**Bos taurus Ig lamda chain variable region (A0A6B9SE37)**

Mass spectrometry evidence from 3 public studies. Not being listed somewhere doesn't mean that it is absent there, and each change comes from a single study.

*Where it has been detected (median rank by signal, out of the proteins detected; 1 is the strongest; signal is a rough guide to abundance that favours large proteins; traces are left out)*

- blood plasma — #90 of 260 (1 study)
- kidney — #2700 of 5200 (1 study)

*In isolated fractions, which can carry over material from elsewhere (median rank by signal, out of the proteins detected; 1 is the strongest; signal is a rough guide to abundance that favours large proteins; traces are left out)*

- ovarian medulla, decellularized extracellular matrix — #510 of 2200 (1 study)

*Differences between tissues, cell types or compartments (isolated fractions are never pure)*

- ovarian cortex vs ovarian medulla, in Bos taurus decellularized extracellular matrix: 1.8-fold lower (n=10)